## Lipids of wild-type mouse testis (positive-mode LC-MS/MS) (rows 1–367 of 735)

Whole testes from young adult male wild-type C57BL/6J mice were profiled by reversed-phase lipidomics in positive ion mode, which detects phosphatidylcholines, sphingomyelins, triacylglycerols and cholesteryl esters. Germ cells in the mammalian testis are known for lipids rich in docosapentaenoic acid (22:5 n-6) and very-long-chain polyunsaturated fatty acids.

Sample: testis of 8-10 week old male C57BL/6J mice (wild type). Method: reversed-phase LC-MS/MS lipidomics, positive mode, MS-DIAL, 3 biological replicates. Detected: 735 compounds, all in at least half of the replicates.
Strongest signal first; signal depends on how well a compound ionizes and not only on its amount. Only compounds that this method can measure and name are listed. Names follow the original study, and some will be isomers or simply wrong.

PC 16:0_22:5
PC 16:0_18:1
PC 16:0_20:4
TG 16:0_18:1_18:2
TG 16:0_18:2_18:2
TG 18:1_18:1_18:2
TG 18:1_18:2_18:2
TG 16:0_18:1_18:1
TG 18:1_18:2_18:3
TG 16:0_16:0_18:2
TG 18:0_18:1_18:2
TG 16:0_16:1_18:2
PC 16:0_22:6
TG 16:0_16:0_18:1
TG 16:1_18:2_18:2
SM 18:1;O2/16:0
PC 16:0_20:3
PC 18:0_20:4
TG 16:0_18:1_20:1
TG 14:0_18:2_18:2
PC 16:0_16:0
TG 18:2_18:2_18:3
PE 16:0_20:4
PC O-38:6
PC 16:0_18:2
TG 16:0_18:0_18:1
TG 16:0_18:1_22:5
TG 18:1_18:2_20:2
TG 14:0_16:0_18:2
PE 16:0_22:5
TG 14:0_16:0_18:1
CE 22:6
TG 16:1_18:2_18:3
PC O-38:5
TG 16:0_18:1_22:6
TG 16:0_16:0_16:0
TG 18:1_20:1_18:2
TG 18:1_18:1_20:1
TG 18:1_18:2_20:5
PE 16:0_22:6
PC 18:1_20:4
PE 18:0_20:4
PC 18:0_18:1
PC 40:6
PC O-34:1
LPC 16:0
TG 14:0_16:1_18:2
PE P-18:1/20:3
TG 16:0_16:0_22:6
PC O-36:4
PC 16:0_20:2
PC 18:1_18:1
TG 16:0_18:1_20:4
TG 17:0_18:1_18:2
TG 16:0_16:0_18:0
PC 34:1
TG 18:1_18:2_22:6
PI 38:4
PE P-16:0/22:6
PI 32:0
TG 16:0_22:5_22:5
PC 18:1_22:5
PC 16:0_24:5
TG 16:0_17:1_18:1
TG 16:1_18:2_20:5
PC 18:0_20:3
TG 14:0_18:2_18:3
TG 18:2_18:2_20:5
TG 16:0_18:1_19:1
TG 15:0_18:1_18:2
TG 16:0_22:6_22:6
TG 16:0_18:0_20:3
TG 12:0_16:0_18:2
PC 16:0_22:4
TG 18:2_18:2_22:6
PE 16:0_24:5
PC O-32:0
TG 16:0_22:5_22:6
TG 18:0_18:2_22:6
TG 18:0_18:1_20:1
TG 16:1_18:2_22:6
TG 16:0_16:1_22:6
TG 17:1_18:1_18:2
PC 18:1_18:2
CE 22:4
PC 16:0_16:1
TG 16:0_18:2_22:5
PC 38:5
TG 16:1_18:1_18:2
PC 18:0_22:5
TG 18:2_20:2_18:3
PI 36:4
TG 16:0_18:0_20:4
PE P-16:0/22:5
TG 18:1_22:1_18:2
PE P-16:0/18:1
CAR 16:0
TG 18:0_18:1_22:6
PC 40:7
CE 18:1
CE 22:5
PS 16:0_22:5
PC 36:4
PC O-32:1
SM 34:1;O2
TG 18:1_20:1_20:2
TG 18:2_18:3_18:3
TG 16:0_18:1_24:5
TG 16:0_20:0_18:1
TG 12:0_18:1_18:3
CE 22:3
PE 16:0_18:1
TG 19:0_18:1_18:2
PC O-38:7
PC 18:0_22:6
TG 16:0_20:4_22:6
PC 38:6
TG 16:0_17:0_18:1
TG 18:0_18:1_20:4
TG 16:1_17:1_18:2
TG 16:0_18:2_18:3
CE 28:5
SM 36:1;O2
TG 18:1_22:5_22:5
PC 18:1_20:3
PS 16:0_20:4
TG 14:0_16:0_16:0
TG 14:0_18:2_20:5
PE 18:1_22:5
TG 14:0_16:0_16:1
TG 16:0_18:1_24:4
LPC 18:0
PC 38:4
TG 22:5_22:5_22:5
TG 16:0_22:5_24:5
PE P-16:0/20:4
TG 18:1_20:2_22:6
PC O-34:2
TG 18:1_18:1_22:1
TG 18:1_17:2_18:2
PC 36:3
TG 16:0_24:5_22:6
TG 10:0_16:0_18:2
PG 16:0_16:0
TG 18:1_22:5_22:6
TG 20:1_18:2_20:2
PC 20:4_20:4
SM 18:1;O2/24:1
PC 34:2
PE 40:5
PC 16:0_24:4
TG O-16:0_16:0_22:5
PC 36:2
CE 20:1
CE 20:3
PS 18:0_20:4
CE 20:4
PC 40:5
TG 18:2_20:2_22:6
PC O-40:5
PC 36:1
SM 34:0;O2
PC 38:3
TG 16:0_17:1_22:6
TG 18:0_18:1_19:1
TG 14:0_16:0_18:0
PC 18:1_20:2
TG 16:0_19:0_18:1
TG 16:0_18:2_16:4
PE O-38:4
PC O-40:6
PS 16:0_22:6
PE 18:1_22:6
TG 15:0_16:0_18:1
PI 34:0
PC 18:2_20:4
TG 16:0_18:2_24:5
PI 38:6
TG 16:0_16:0_22:5
PS 16:0_18:1
PC 15:0_22:6
TG 12:0_16:0_16:1
SM 18:1;O2/24:0
CAR 18:1
TG 18:0_18:1_22:4
PE P-16:0/22:4
TG 18:0_18:1_20:3
PC 36:5
TG 15:0_18:2_20:5
TG 18:1_19:1_18:2
PC 30:0
TG 16:1_17:2_18:2
Cer 18:1;O2/16:0
PC 32:0
PC O-30:0
TG 16:0_18:1_22:4
TG 18:1_18:2_22:4
PG 16:0_18:1
PS 18:0_22:6
TG 16:0_15:1_18:2
LPE 16:0
PE P-16:0/24:5
CE 20:2
PE P-16:0/24:4
TG 16:0_22:3_22:5
TG 20:1_18:2_18:2
TG 18:1_22:3_20:4
SM 37:1;O3
TG 22:5_22:5_22:6
TG 16:1_22:6_22:6
PI 38:5
PC 16:0_18:0
DG 16:0_18:1
PS 40:5
TG 16:0_18:0_20:1
CE 22:1
TG 16:0_16:0_16:1
TG 14:0_16:1_22:6
TG 18:1_18:2_22:5
DG 16:0_16:0
PC 37:4
TG 18:1_24:1_18:2
Cer 18:1;O2/30:5
PE 18:0_18:2
CAR 18:0
PE P-18:1/18:2
TG 16:0_19:1_22:6
MGDG O-16:0_16:0
CE 20:5
BMP 22:5_22:5
BMP 22:5_22:6
TG 17:0_18:2_22:6
PC O-36:6
CE 26:5
TG 22:4_22:5_22:5
TG 17:1_18:2_18:3
PC 38:7
SM 18:1;O2/22:0
TG 18:1_22:6_22:6
TG O-16:0_16:0_16:0
TG O-16:0_22:5_22:5
CL 32:0_32:0
TG O-18:1_16:0_16:0
CE 16:0
SM 40:1;O2
SM 18:1;O2/30:5
TG 8:0_16:0_18:2
TG 22:0_18:1_18:2
PE 18:1_18:1
PE O-34:1
TG 14:0_22:6_22:6
TG 8:0_16:1_18:2
PC 42:6
Cer 18:1;O2/24:1
TG 14:0_18:1_16:3
TG 16:0_18:1_26:5
CE 18:0
PE P-18:0/20:4
PI 40:6
TG 16:0_20:5_22:6
TG 16:0_17:0_22:6
TG O-16:0_18:1_22:5
LPC O-16:0
TG 18:1_20:1_20:1
TG 18:2_18:3_20:4
TG 16:1_18:1_16:4
CE 16:1
PC O-40:9
Cholesterol
DG 16:0_22:5
TG 18:2_22:6_22:6
TG O-18:1_18:0_20:4
BMP 22:6_22:6
LPC 18:1
PI 34:1
PC 32:1
DG 18:1_18:2
CE 24:1
PE P-18:0/22:6
HexCer 18:1;O2/16:0
CAR 14:0
TG 16:0_18:0_22:5
PS 36:3
TG 18:1_20:3_20:4
PE 36:4
TG 16:1_18:1_19:1
PC O-40:7
PC 39:5
TG 16:1_18:2_18:4
TG 16:0_16:0_28:5
TG 15:0_16:0_18:0
DG 16:0_18:2
TG O-16:0_16:0_18:1
PC 34:4
PC O-42:11
PC 33:0
PE P-18:1/22:6
PC O-36:2
TG 15:1_16:1_18:2
TG 14:0_15:0_18:2
Sphingosine
TG 18:1_22:5_24:5
PC 35:1
CE 22:2
SM 32:1;O2
TG 10:0_14:0_18:1
TG 17:0_17:1_17:1
PC 44:8
CE 24:5
PE 38:4
PC 34:3
PE 38:5
PC O-40:4
DG 18:0_20:4
PC O-37:7
TG O-16:1_22:4_22:4
TG 16:0_18:0_24:4
TG O-18:0_18:1_22:5
PI 40:5
PE 16:0_18:2
TG 18:0_18:1_24:4
PC 15:1_20:3
TG 18:1_20:2_22:4
LPE O-16:1
DG O-16:0_16:0
TG 18:1_18:2_24:5
TG 21:0_18:1_18:2
PC O-37:6
TG 18:2_22:5_22:6
PE 18:0_18:1
SM 42:3;O2
TG 18:0_20:1_22:6
PC 46:5
SM 38:1;O2
SM 42:2;O2
TG 16:0_20:2_24:5
TG 18:1_20:1_20:3
LPC 20:4
TG 16:0_17:0_22:5
PC 38:2
TG 14:0_14:0_14:0
PC 40:4
PI 36:0
SM 34:1;O3
PC 42:5
DG 18:2_18:2
PC 33:1
TG 16:0_17:1_18:2
LPE 18:0
TG 16:0_18:1_24:1
CoQ9
CE 28:6
PE 18:1_18:2
PC 44:10
TG 18:0_18:1_22:5
CE 24:3
DG 16:0_18:0
TG O-16:1_22:3_22:4
CAR 18:2
CE 24:2
PC 18:2_18:2
TG 16:0_17:0_18:0
LPE 18:1
DG 16:0_22:6
TG 9:0_14:0_18:2
CE 24:4
CE 24:6

PC 16:0_22:5 ranks first, and many triacylglycerols carry 22:5 chains, which is a hallmark of spermatogenic cells. Sphingolipids with very-long polyunsaturated chains, such as Cer 18:1;O2/30:5 and SM 18:1;O2/30:5, are also detected, as are cholesteryl esters with 26- to 30-carbon acyl chains.